Title: Pseudomonas aeruginosa PA14_63360 (Putative peroxiredoxin)

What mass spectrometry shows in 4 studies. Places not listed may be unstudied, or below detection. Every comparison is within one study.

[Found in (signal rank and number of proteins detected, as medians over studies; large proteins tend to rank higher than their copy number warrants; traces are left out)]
- pellicle biofilm  rank 720 of 1800 (1 study)
- cultured cells  rank 2200 of 3500 (2 studies, 1600 to 2700)

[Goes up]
- Pseudomonas aeruginosa PA14 liquid cultures | 6 h vs 1 h of growth | 1.5× (n=4)
- Pseudomonas aeruginosa PA14 liquid cultures | 10 h vs 1 h of growth | 1.5× (n=4)